## Methylcytosine dioxygenase TET3 (Tet3), Mus musculus

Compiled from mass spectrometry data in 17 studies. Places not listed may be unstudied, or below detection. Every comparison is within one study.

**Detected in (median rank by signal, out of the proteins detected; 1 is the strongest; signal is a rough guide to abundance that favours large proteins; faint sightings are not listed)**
- late 1-cell embryo	no. 1400 of 5200 (2 studies, 1100 to 1700)
- MII oocytes	no. 1400 of 5200 (2 studies, 1200 to 1700)
- late 2-cell embryo	no. 2200 of 5200 (2 studies, 1700 to 2800)
- 1-cell embryo	no. 1700 of 2500 (1 study)
- blood progenitor cells	no. 4700 of 8300 (1 study)
- Th2 cells	no. 4500 of 7200 (1 study)
- retina	no. 4400 of 6800 (2 studies, 3900 to 5000)
- CD8+ T cells	no. 4500 of 6700 (1 study)

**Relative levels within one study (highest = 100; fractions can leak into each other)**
- MII oocytes 100, late 1-cell embryo 97, late 2-cell embryo 44, 4-cell embryo 29, down to blastocyst 7

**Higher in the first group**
- TLR9 ligand added vs none, in wild-type B cells stimulated with anti-IgM and anti-CD40 — splenic CD23+ B cells from mice, purified and stimulated in vitro — 1.5x (n=4)
- TLR9 ligand added vs none, in Rock1 knockout B cells stimulated with anti-IgM and anti-CD40 — splenic CD23+ B cells from mice, purified and stimulated in vitro — 1.5x (n=4)
- CD3/CD28 stimulation for 48 h vs not stimulated, Foxk1 knockout — CD8+ T cells from wild-type mice — 2.2x (n=4)
- wild-type C. rodentium-attached cells (6 dpi) vs uninfected — EpCAM+ colonic epithelial cells sorted from distal colon of C57BL/6 mice — 1.5x (n=3)
- CRM12 C. rodentium-attached cells (6 dpi) vs uninfected — EpCAM+ colonic epithelial cells sorted from distal colon of C57BL/6 mice — 1.5x (n=3)
- wild-type Citrobacter rodentium infection vs uninfected — intestinal epithelial cells isolated from the colon of mice — 1.7x (n=2)
- bafilomycin A1 vs mock — MutuDC dendritic cell line from mouse — 2.5x (n=3)

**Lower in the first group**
- 8-cell embryo vs 4-cell embryo — mouse oocytes and preimplantation embryos — 1.8x (n=3)
- Myc knockout vs control — splenic follicular B cells from mice, sorted and activated in culture with anti-IgM and IL-4 for 24 h — quantified only in Control (n=3)
- rapamycin vs no rapamycin, both with anti-IgM + anti-CD40 + IL-4 — primary B cells from mouse lymph nodes, activated in culture — quantified only in IgM+CD40+IL-4 (n=3)
- cycloheximide (9 h) vs untreated (9 h) — cultured early preimplantation embryos of mice — 2.5x (n=2)
- cycloheximide (12 h) vs untreated (12 h) — cultured early preimplantation embryos of mice — 3.5x (n=2)
- Elp3 knockout vs control, both DMSO — mouse EPP2 pancreatic cancer cells with doxycycline-induced Cas9 — 1.6x (n=5)
- 50 nM rapamycin (40 h) vs DMSO in Ctu1 knockout cells — mouse EPP2 pancreatic cancer cells with doxycycline-induced Cas9 — 2.2x (n=5)
- late 2-cell embryo vs late 1-cell embryo — mouse oocytes and preimplantation embryos — 2.2x (n=3)

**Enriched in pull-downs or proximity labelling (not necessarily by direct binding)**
- biotin-labelled p300 proximity pull-down vs no-biotin control — streptavidin pull-downs from mouse gastruloids expressing a p300 proximity-labelling fusion — 6.2x (n=3)

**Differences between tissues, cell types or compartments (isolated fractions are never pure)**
- nucleus vs whole cell input — mouse neural stem cells — 1.8x higher (n=4)